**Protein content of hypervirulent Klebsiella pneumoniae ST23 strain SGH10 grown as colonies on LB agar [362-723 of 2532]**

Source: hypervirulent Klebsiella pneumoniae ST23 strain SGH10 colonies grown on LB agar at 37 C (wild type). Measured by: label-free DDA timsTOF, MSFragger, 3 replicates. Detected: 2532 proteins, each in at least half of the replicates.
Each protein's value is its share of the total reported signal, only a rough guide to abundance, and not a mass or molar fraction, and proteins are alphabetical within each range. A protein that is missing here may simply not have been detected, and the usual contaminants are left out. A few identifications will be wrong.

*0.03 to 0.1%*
- AUB45412.1 – DNA polymerase III beta subunit
- AUB45414.1 – DNA gyrase subunit B
- AUB45415.1 – Promiscuous sugar phosphatase YidA, haloacid dehalogenase-like phosphatase family
- AUB45425.1 – 16 kDa heat shock protein A
- AUB45525.1 – DNA-directed RNA polymerase omega subunit
- AUB45532.1 – Protein YicC
- AUB45569.1 – Rhodanese-related sulfurtransferase
- AUB45570.1 – Glutaredoxin 3 (Grx3)
- AUB45600.1 – Glycyl-tRNA synthetase alpha chain
- AUB45664.1 – Oligopeptidase A
- AUB45715.1 – Glycerol-3-phosphate ABC transporter
- AUB45721.1 – Gamma-glutamyltranspeptidase
- AUB45729.1 – Aspartate-semialdehyde dehydrogenase
- AUB45732.1 – Glucose-1-phosphate adenylyltransferase
- AUB45746.1 – Putative exported protein precursor
- AUB45752.1 – Two-component system response regulator OmpR
- AUB45765.1 – Shikimate kinase I
- AUB45766.1 – 3-dehydroquinate synthase
- AUB45769.1 – Ribulose-phosphate 3-epimerase
- AUB45770.1 – Phosphoglycolate phosphatase
- AUB45771.1 – Tryptophanyl-tRNA synthetase
- AUB45792.1 – FKBP-type peptidyl-prolyl cis-trans isomerase SlyD
- AUB45804.1 – Bacterioferritin
- AUB45828.1 – Preprotein translocase secY subunit
- AUB45840.1 – Peptide deformylase
- AUB45925.1 – UDP-N-acetylglucosamine 1-carboxyvinyltransferase
- AUB45934.1 – RNA binding protein
- AUB45938.1 – Phosphoglucosamine mutase
- AUB45939.1 – Preprotein translocase subunit SecG
- AUB45966.1 – 21 kDa hemolysin precursor
- AUB46010.1 – Sodium:dicarboxylate symporter
- AUB46023.1 – Autoinducer 2 (AI-2) ABC transport system, periplasmic AI-2 binding protein LsrB
- AUB46074.1 – ADP-heptose synthase
- AUB46080.1 – hypothetical protein SGH10_000680
- AUB46106.1 – MotA/TolQ/ExbB proton channel family protein
- AUB46113.1 – Glutathione S-transferase
- AUB46132.1 – putative Fe(2+)-trafficking protein YggX
- AUB46149.1 – Glutathione synthetase
- AUB46156.1 – Biosynthetic arginine decarboxylase
- AUB46157.1 – Agmatinase
- AUB46159.1 – Putative metalloprotease yggG
- AUB46196.1 – Peptide chain release factor 2, programmed frameshift-containing
- AUB46367.1 – Serine transporter
- AUB46368.1 – Decarboxylase family protein
- AUB46403.1 – Lipoprotein NlpD
- AUB46493.1 – L-proline glycine betaine binding ABC transporter protein ProX
- AUB46576.1 – Signal recognition particle, subunit Ffh SRP54
- AUB46591.1 – putative component of the lipoprotein assembly complex (forms a complex with YaeT, YfgL, and NlpB)
- AUB46612.1 – Translation elongation factor LepA
- AUB46628.1 – Nitrogen regulatory protein P-II
- AUB46642.1 – Inositol-1-monophosphatase
- AUB46645.1 – Cysteine desulfurase
- AUB46652.1 – Peptidase B
- AUB46665.1 – Outer membrane protein YfgL
- AUB46731.1 – Arsenate reductase
- AUB46737.1 – Outer membrane protein NlpB
- AUB46738.1 – Phosphoribosylaminoimidazole-succinocarboxamide synthase
- AUB46775.1 – putative dye-decolorizing peroxidase (DyP), YfeX-like subgroup
- AUB46804.1 – Pyruvate decarboxylase
- AUB46806.1 – Glucokinase
- AUB46818.1 – Long-chain fatty acid transport protein
- AUB46834.1 – Erythronate-4-phosphate dehydrogenase
- AUB46838.1 – Acetyl-coenzyme A carboxyl transferase beta chain
- AUB46861.1 – hypothetical protein SGH10_001481
- AUB46869.1 – NADH-ubiquinone oxidoreductase chain B
- AUB46871.1 – NADH-ubiquinone oxidoreductase chain E
- AUB46902.1 – Glycerophosphoryl diester phosphodiesterase, periplasmic
- AUB46904.1 – Ribonucleotide reductase of class Ia (aerobic), beta subunit
- AUB46907.1 – DNA gyrase subunit A
- AUB46943.1 – Translation elongation factor P-related protein
- AUB46956.1 – GTP cyclohydrolase I
- AUB46979.1 – Osmoprotectant ABC transporter binding protein YehZ
- AUB46987.1 – Methionyl-tRNA synthetase
- AUB47042.1 – Wzb protein tyrosine phosphatase
- AUB47047.1 – putative glycosyltransferase WcsS
- AUB47052.1 – WcaI glycosyl transferase
- AUB47101.1 – Non-heme chloroperoxidase
- AUB47124.1 – DUF1706 domain-containing protein
- AUB47159.1 – Putative metal chaperone, involved in Zn homeostasis, GTPase
- AUB47176.1 – Dihydroorotase
- AUB47199.1 – AMP nucleosidase
- AUB47213.1 – Outer membrane protein N precursor
- AUB47250.1 – Alpha,alpha-trehalose-phosphate synthase
- AUB47254.1 – Arginyl-tRNA synthetase
- AUB47264.1
- AUB47276.1 – Glucose-6-phosphate 1-dehydrogenase
- AUB47296.1 – Free methionine-(R)-sulfoxide reductase, contains GAF domain
- AUB47297.1 – ProQ: influences osmotic activation of compatible solute ProP
- AUB47301.1 – Transcriptional regulator KdgR, KDG operon repressor
- AUB47311.1 – PTS system, mannose-specific IID component
- AUB47312.1 – PTS system, mannose-specific IIC component
- AUB47316.1 – L-serine dehydratase, beta subunit
- AUB47326.1 – Cell division topological specificity factor MinE
- AUB47345.1 – Trehalase
- AUB47384.1 – hypothetical protein SGH10_002013
- AUB47396.1 – hypothetical protein SGH10_002025
- AUB47462.1 – GTP-binding and nucleic acid-binding protein YchF
- AUB47513.1 – Oligopeptide transport ATP-binding protein OppD
- AUB47514.1 – Oligopeptide transport ATP-binding protein OppF
- AUB47521.1 – YciL protein
- AUB47523.1 – Ribulosamine/erythrulosamine 3-kinase potentially involved in protein deglycation
- AUB47532.1 – Phenylalanyl-tRNA synthetase alpha chain
- AUB47533.1 – Phenylalanyl-tRNA synthetase beta chain
- AUB47541.1 – Glutathione peroxidase family protein
- AUB47625.1 – Putative ABC transporter, periplasmmic iron binding protein precursor
- AUB47721.1 – putative monothiol glutaredoxin GrlA
- AUB47732.1 – Transcriptional regulator SlyA
- AUB47738.1 – Tyrosyl-tRNA synthetase
- AUB47740.1 – Glutathione S-transferase
- AUB47754.1 – Adenosine deaminase
- AUB47761.1 – S-(hydroxymethyl)glutathione dehydrogenase
- AUB47774.1 – putative membrane lipoprotein clustered with tellurite resistance proteins TehA/TehB
- AUB47807.1 – hypothetical protein SGH10_002442
- AUB47862.1 – hypothetical protein SGH10_002497
- AUB47894.1 – Catalase
- AUB48033.1 – Methionine aminopeptidase
- AUB48150.1 – Thermostable carboxypeptidase 1
- AUB48194.1 – Universal stress protein E
- AUB48197.1 – NAD(P) transhydrogenase alpha subunit
- AUB48201.1 – Protein ydgH precursor
- AUB48232.1 – Succinylarginine dihydrolase
- AUB48233.1 – Succinylglutamic semialdehyde dehydrogenase
- AUB48266.1 – Phenylacetaldehyde dehydrogenase
- AUB48406.1 – putative YciO protein
- AUB48444.1 – NAD synthetase
- AUB48446.1 – Periplasmic protein related to spheroblast formation
- AUB48449.1 – Succinylglutamic semialdehyde dehydrogenase
- AUB48450.1 – Arginine N-succinyltransferase
- AUB48466.1 – Selenide,water dikinase
- AUB48468.1 – Protein YdjA
- AUB48477.1 – Aldose 1-epimerase family protein YeaD
- AUB48490.1 – Error-prone, lesion bypass DNA polymerase V (UmuC)
- AUB48522.1 – Manganese catalase
- AUB48612.1 – YcfP protein: an esterase that is part of a salvage cluster
- AUB48617.1 – YcfF/hinT protein: a purine nucleoside phosphoramidase
- AUB48618.1 – PTS system, glucose-specific IIB component
- AUB48628.1 – 3-oxoacyl-[acyl-carrier-protein] synthase, KASIII
- AUB48644.1 – Dihydroorotase
- AUB48690.1 – Glucose-1-phosphatase
- AUB48784.1 – Phosphoserine aminotransferase
- AUB48797.1 – Outer membrane lipoprotein carrier protein LolA
- AUB48799.1 – Leucine-responsive regulatory protein
- AUB48805.1 – ATP-dependent Clp protease ATP-binding subunit ClpA
- AUB48817.1 – Pyruvate oxidase [ubiquinone, cytochrome]
- AUB48818.1 – Low-specificity L-threonine aldolase
- AUB48850.1 – D-alanyl-D-alanine carboxypeptidase
- AUB48859.1 – Dipeptide-binding ABC transporter, periplasmic substrate-binding component
- AUB48873.1 – L,D-transpeptidase YbiS
- AUB48886.1 – Glutamate transport ATP-binding protein
- AUB48934.1 – Imidazolonepropionase
- AUB48935.1 – Pectinesterase
- AUB48949.1 – 6-phosphogluconolactonase
- AUB48957.1 – UDP-glucose 4-epimerase
- AUB49006.1 – SeqA protein, negative modulator of initiation of replication
- AUB49010.1 – Ferric uptake regulation protein FUR
- AUB49015.1 – Glutaminyl-tRNA synthetase
- AUB49017.1 – Glucosamine-6-phosphate deaminase
- AUB49036.1 – Leucyl-tRNA synthetase
- AUB49046.1 – D-alanyl-D-alanine carboxypeptidase
- AUB49058.1 – Regulator of nucleoside diphosphate kinase
- AUB49060.1 – Alkyl hydroperoxide reductase protein F
- AUB49165.1 – Oxygen-insensitive NAD(P)H nitroreductase
- AUB49197.1 – Oxidoreductase
- AUB49203.1 – hypothetical protein SGH10_003855
- AUB49236.1 – Outer membrane usher protein
- AUB49290.1 – UDP-sugar hydrolase
- AUB49299.1 – hypothetical protein SGH10_003952
- AUB49309.1 – RND efflux system, inner membrane transporter CmeB
- AUB49355.1 – ATP-dependent Clp protease ATP-binding subunit ClpX
- AUB49360.1 – putative lipoprotein YajG precursor
- AUB49385.1 – hypothetical protein SGH10_004038
- AUB49397.1 – Protein-export membrane protein SecD
- AUB49429.1 – Pyrroline-5-carboxylate reductase
- AUB49513.1 – Curlin proteins transcriptional activator
- AUB49515.1 – Xanthine-guanine phosphoribosyltransferase
- AUB49526.1 – Na(+)-translocating NADH-quinone reductase subunit A
- AUB49529.1 – Phosphoheptose isomerase 1
- AUB49547.1 – Methionine ABC transporter substrate-binding protein
- AUB49550.1 – Prolyl-tRNA synthetase
- AUB49577.1 – Methionine aminopeptidase
- AUB49584.1 – 5'-methylthioadenosine nucleosidase
- AUB49589.1 – Glutamate-1-semialdehyde aminotransferase
- AUB49593.1 – Ferric hydroxamate outer membrane receptor FhuA
- AUB49659.1 – GMP reductase
- AUB49664.1 – Protein export cytoplasm protein SecA ATPase RNA helicase
- AUB49682.1 – 16S ribosomal RNA methyltransferase H
- AUB49718.1 – Outer membrane protein Imp
- AUB49719.1 – Survival protein SurA precursor (Peptidyl-prolyl cis-trans isomerase SurA)
- AUB49728.1 – Carbamoyl-phosphate synthase large chain
- AUB49729.1 – Carbamoyl-phosphate synthase small chain
- AUB49738.1 – Isoleucyl-tRNA synthetase
- AUB49744.1 – Chaperone protein DnaJ
- AUB49766.1 – Phosphoglycerate mutase
- AUB49769.1 – Soluble lytic murein transglycosylase precursor
- AUB49902.1 – Glycosyl transferase, group 2 family protein
- AUB49978.1 – Inosose dehydratase
- AUB49986.1 – Methylmalonate-semialdehyde dehydrogenase [inositol]
- AUB50025.1 – Soluble cytochrome b562
- AUB50036.1 – Putative sugar ABC transport system, periplasmic binding protein YtfQ precursor
- AUB50053.1 – D-serine/D-alanine/glycine transporter
- AUB50074.1 – 3'-to-5' exoribonuclease RNase R
- AUB50097.1 – Succinate dehydrogenase iron-sulfur protein
- AUB50135.1 – DnaJ-class molecular chaperone CbpA
- AUB50138.1 – Putative stability/partitioning protein
- AUB50205.1 – Type I restriction-modification system, DNA-methyltransferase subunit M
- AUB50211.1 – Single-stranded DNA-binding protein
- AUB50233.1 – Maltose operon periplasmic protein MalM
- AUB50258.1 – Malate synthase
- AUB50282.1 – PTS system, diacetylchitobiose-specific IIA component
- AUB50302.1 – NAD(P)H-flavin reductase
- AUB50312.1 – Ubiquinone/menaquinone biosynthesis methyltransferase UbiE
- AUB50315.1 – Putative carboxymethylenebutenolidase
- AUB50338.1 – Uroporphyrinogen-III methyltransferase
- AUB50339.1 – putative heme metabolism associated protein
- AUB50356.1 – ATP-dependent RNA helicase RhlB
- AUB50381.1 – Hydrogen peroxide-inducible proteins activator
- AUB50390.1 – Glycerol dehydrogenase
- AUB50405.1 – ATP-dependent protease HslV
- AUB50412.1 – Copper-sensing two-component system response regulator CpxR
- AUB50443.1 – Formate dehydrogenase O beta subunit
- AUB50496.1 – N-acetylglucosamine-1-phosphate uridyltransferase
- AUB50498.1 – Phosphate ABC transporter, periplasmic phosphate-binding protein PstS
- AUB50515.1 – Inner membrane protein translocase component YidC, long form
- AUB50663.1 – Putative SAM-dependent methyltransferase (plasmid)
- AUB50680.1 – Periplasmic lysozyme inhibitor of c-type lysozyme (plasmid)
- AUB50690.1 – Aerobactin siderophore receptor IutA (plasmid)
- AUB50709.1 – putative nucleotide-binding protein (plasmid)
- AUB50729.1 – Tellurium resistance protein TerA (plasmid)
- AUB50739.1 – hypothetical protein SGH10_005440 (plasmid)

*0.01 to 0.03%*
- AUB45540.1 – Orotate phosphoribosyltransferase
- AUB45543.1 – Deoxyuridine 5'-triphosphate nucleotidohydrolase
- AUB45578.1
- AUB45582.1 – PTS system, mannitol-specific IIC component
- AUB45604.1 – Cold shock protein CspA
- AUB45648.1 – Aerobic C4-dicarboxylate transporter for fumarate, L-malate, D-malate, succunate
- AUB45661.1 – Glutathione reductase
- AUB45726.1 – Gluconate utilization system Gnt-I transcriptional repressor
- AUB45734.1 – Glycogen phosphorylase
- AUB45750.1 – Transcription accessory protein (S1 RNA-binding domain)
- AUB45774.1 – Nitrite reductase
- AUB45853.1 – DNA-binding protein Fis
- AUB45891.1 – Outer membrane stress sensor protease DegQ, serine protease
- AUB45897.1 – ClpXP protease specificity-enhancing factor / Stringent starvation protein B
- AUB45913.1 – Lipopolysaccharide ABC transporter, ATP-binding protein LptB
- AUB45917.1 – Arabinose 5-phosphate isomerase
- AUB45931.1 – GTP-binding protein Obg
- AUB46012.1 – putative oxidoreductase
- AUB46164.1 – Protein involved in stability of MscS mechanosensitive channel
- AUB46170.1 – D-3-phosphoglycerate dehydrogenase
- AUB46399.1 – 2-C-methyl-D-erythritol 2,4-cyclodiphosphate synthase
- AUB46404.1 – RNA polymerase sigma factor RpoS
- AUB46506.1 – DNA-binding protein H-NS
- AUB46605.1 – ATP-dependent RNA helicase SrmB
- AUB46617.1 – Pyridoxine 5'-phosphate synthase
- AUB46624.1 – Phosphoribosylformylglycinamidine synthase, synthetase subunit
- AUB46661.1 – putative membrane protein
- AUB46662.1 – 1-hydroxy-2-methyl-2-(E)-butenyl 4-diphosphate synthase
- AUB46664.1 – hypothetical protein SGH10_001276
- AUB46722.1 – Polyphosphate kinase
- AUB46724.1 – Phosphoribosylformylglycinamidine cyclo-ligase
- AUB46791.1 – Cell division protein ZipA
- AUB46817.1 – Lipoprotein
- AUB46853.1 – Dihydroneopterin triphosphate epimerase
- AUB46862.1 – Putative phosphatase YfbT
- AUB46868.1 – NADH ubiquinone oxidoreductase chain A
- AUB46875.1 – NADH-ubiquinone oxidoreductase chain I
- AUB46886.1 – Naphthoate synthase
- AUB46977.1 – D-Lactate dehydrogenase
- AUB46978.1 – Periplasmic beta-glucosidase
- AUB47045.1 – WclY pyruvyl transferase
- AUB47048.1 – WcsT galactoside O-acetyltransferase
- AUB47053.1 – WcaJ UDP-phosphate galactose phosphotransferase
- AUB47089.1 – Adenosylhomocysteinase
- AUB47115.1 – ClbI 3-oxoacyl-[acyl-carrier-protein] synthase
- AUB47123.1
- AUB47203.1 – YhdH, a putative quinone oxidoreductase
- AUB47226.1 – Cystine ABC transporter, periplasmic cystine-binding protein FliY
- AUB47249.1 – Trehalose-6-phosphate phosphatase
- AUB47320.1 – YoaB-like protein
- AUB47330.1 – Fumarylacetoacetate hydrolase
- AUB47463.1 – Peptidyl-tRNA hydrolase
- AUB47481.1 – Putative ACR protein
- AUB47500.1 – Formyltetrahydrofolate deformylase
- AUB47540.1 – Methionine ABC transporter substrate-binding protein
- AUB47571.1 – Iron-sulfur cluster assembly ATPase protein SufC
- AUB47654.1 – Phage-related regulatory protein cII
- AUB47713.1 – Riboflavin synthase eubacterial/eukaryotic
- AUB47727.1 – Putative aldo/keto reductase
- AUB47790.1 – 4-aminobutyraldehyde dehydrogenase
- AUB47802.1 – Inosine-uridine preferring nucleoside hydrolase
- AUB47860.1 – NAD-dependent malic enzyme
- AUB48169.1 – Glucokinase regulatory protein
- AUB48196.1 – NAD(P) transhydrogenase subunit beta
- AUB48272.1 – D-lactate dehydrogenase
- AUB48328.1 – ThiJ/PfpI family protein
- AUB48452.1 – Exodeoxyribonuclease III
- AUB48464.1 – Quinone oxidoreductase
- AUB48576.1 – Adenylosuccinate lyase
- AUB48579.1 – Transcriptional regulatory protein PhoP
- AUB48615.1 – Lipoprotein YcfM, part of a salvage pathway of unknown substrate
- AUB48639.1 – Protein of unknown function YceH
- AUB48656.1 – Glucans biosynthesis protein G precursor
- AUB48663.1 – Glyoxylate reductase
- AUB48710.1 – Pyruvate formate-lyase
- AUB48746.1 – 23S rRNA (guanine-N-2-) -methyltransferase rlmL
- AUB48765.1 – putative metal-binding enzyme YcbL-like protein
- AUB48774.1 – 3-deoxy-manno-octulosonate cytidylyltransferase
- AUB48807.1 – Cold shock protein CspD
- AUB48928.1 – UPF0098 protein ybhB
- AUB48933.1 – Formiminoglutamase
- AUB48959.1 – Galactokinase
- AUB48967.1 – TPR repeat containing exported protein
- AUB48985.1 – Succinate dehydrogenase hydrophobic membrane anchor protein
- AUB48995.1
- AUB49023.1 – tRNA-i(6)A37 methylthiotransferase
- AUB49024.1 – Phosphate starvation-inducible protein PhoH, predicted ATPase
- AUB49031.1 – Glutamate Aspartate transport ATP-binding protein GltL
- AUB49035.1 – hypothetical protein SGH10_003687
- AUB49037.1 – LPS-assembly lipoprotein RlpB precursor (Rare lipoprotein B)
- AUB49084.1 – hypothetical protein SGH10_003736
- AUB49096.1 – Carbon starvation protein A
- AUB49099.1 – Isochorismatase
- AUB49110.1 – TonB-dependent receptor, Outer membrane receptor for ferric enterobactin and colicins B, D
- AUB49128.1 – Betaine aldehyde dehydrogenase
- AUB49220.1 – Inositol transport system sugar-binding protein
- AUB49244.1 – Transthyretin family protein
- AUB49245.1 – Methylenetetrahydrofolate dehydrogenase (NADP+)
- AUB49250.1 – Cysteinyl-tRNA synthetase
- AUB49281.1 – Thioredoxin domain-containing protein EC-YbbN
- AUB49301.1 – Adenine phosphoribosyltransferase
- AUB49388.1 – Transcription termination protein NusB
- AUB49396.1 – Protein-export membrane protein SecF
- AUB49406.1 – putative phosphotransferase system, lactose/cellobiose-specific IIB subunit
- AUB49423.1 – Cytoplasmic protein YaiE
- AUB49435.1 – D-alanine--D-alanine ligase A
- AUB49521.1 – Na(+)-translocating NADH-quinone reductase subunit F
- AUB49548.1 – Protein RcsF
- AUB49564.1 – Acyl-[acyl-carrier-protein]--UDP-N- acetylglucosamine O-acyltransferase
- AUB49631.1 – Hypoxanthine-guanine phosphoribosyltransferase
- AUB49637.1 – Spermidine synthase
- AUB49684.1 – Fructose repressor FruR, LacI family
- AUB49755.1 – Threonine synthase
- AUB49778.1 – Thymidine phosphorylase
- AUB49785.1 – Peptide chain release factor 3
- AUB49979.1 – Glyceraldehyde-3-phosphate ketol-isomerase
- AUB49985.1 – 5-deoxy-glucuronate isomerase
- AUB50030.1 – UDP-N-acetylmuramate:L-alanyl-gamma-D-glutamyl- meso-diaminopimelate ligase
- AUB50042.1 – Peptide methionine sulfoxide reductase MsrA
- AUB50046.1 – 3'(2'),5'-bisphosphate nucleotidase
- AUB50047.1 – 2',3'-cyclic-nucleotide 2'-phosphodiesterase
- AUB50215.1 – NMN phosphatase
- AUB50216.1 – Biosynthetic Aromatic amino acid aminotransferase alpha
- AUB50219.1 – Quinone oxidoreductase
- AUB50230.1 – Glycerol-3-phosphate acyltransferase
- AUB50261.1 – IMP cyclohydrolase
- AUB50350.1 – UDP-glucose dehydrogenase
- AUB50368.1 – Branched-chain amino acid aminotransferase
- AUB50486.1 – ATP synthase F0 sector subunit a
- AUB50727.1 – Integral membrane protein TerC (plasmid)
- AUB50740.1 – Putative tellurium resistance protein (plasmid)
- AUB50790.1 – Chromosome (plasmid) partitioning protein ParB (plasmid)
- AUB50791.1 – Chromosome (plasmid) partitioning protein ParA (plasmid)